acpS (Holo-[acyl-carrier-protein] synthase), Enterococcus faecalis

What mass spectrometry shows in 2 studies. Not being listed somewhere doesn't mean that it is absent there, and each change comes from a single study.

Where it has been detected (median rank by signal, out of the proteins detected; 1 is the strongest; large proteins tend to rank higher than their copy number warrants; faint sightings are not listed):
cultured cells — no. 680 of 1700 (1 study)

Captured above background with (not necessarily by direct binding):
probe-labelled Enterococcus faecalis V583 cells, avidin pull-down; probe A-PM-P1 10 µM vs DMSO: quantified only in P1 10 µM (n=4)
probe-labelled Enterococcus faecalis V583 cells, avidin pull-down; probe A-PM-P2 50 µM vs DMSO: quantified only in P2 50 µM (n=4)